Title: Felis catus Dolichyl-diphosphooligosaccharide--protein glycosyltransferase subunit STT3A (STT3A) [A0A5F5XHD6]

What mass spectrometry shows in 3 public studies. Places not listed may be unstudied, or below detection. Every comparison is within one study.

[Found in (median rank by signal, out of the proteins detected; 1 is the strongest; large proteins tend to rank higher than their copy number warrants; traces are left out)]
* renal cortex; #820 of 2600 (1 study)
* oocytes; #900 of 3200 (1 study)
* renal medulla; #1200 of 2400 (1 study)
* connective tissue; #1000 of 1800 (1 study)